GOLM1 (Golgi membrane protein 1), Equus caballus

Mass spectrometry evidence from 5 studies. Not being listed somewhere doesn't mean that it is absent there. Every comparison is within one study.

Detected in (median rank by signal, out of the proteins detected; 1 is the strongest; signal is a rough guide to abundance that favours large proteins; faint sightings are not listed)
• blood serum — rank 10 of 66 (1 study)
• seminal plasma — rank 280 of 550 (1 study)
• superficial digital flexor tendon — rank 3000 of 4600 (1 study)
• right atrium — rank 3200 of 4800 (1 study)

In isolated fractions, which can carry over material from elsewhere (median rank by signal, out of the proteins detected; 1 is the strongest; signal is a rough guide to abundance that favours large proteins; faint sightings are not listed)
• blood plasma, depleted of abundant proteins — rank 120 of 930 (1 study)